## NDUFS1 – NADH-ubiquinone oxidoreductase 75 kDa subunit, mitochondrial in Equus caballus [A0A9L0R454]

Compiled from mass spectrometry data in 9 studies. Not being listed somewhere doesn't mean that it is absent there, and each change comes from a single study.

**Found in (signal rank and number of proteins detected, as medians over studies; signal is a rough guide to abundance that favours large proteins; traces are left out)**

  right ventricle; #32 of 4600 (1 study)
  left atrium; #91 of 3100 (3 studies, 32 to 240)
  left ventricle; #110 of 3600 (2 studies, 27 to 200)
  right atrium; #130 of 3900 (2 studies, 35 to 230)
  sperm; #120 of 190 (2 studies, 95 to 140)
  myofibroblasts; #600 of 3200 (1 study)
  common digital extensor tendon; #860 of 3800 (1 study)
  superficial digital flexor tendon; #960 of 4600 (1 study)
  deep digital flexor tendon; #1000 of 3900 (1 study)
  dental pulp; #610 of 880 (1 study)
  endometrium; #1400 of 2000 (1 study)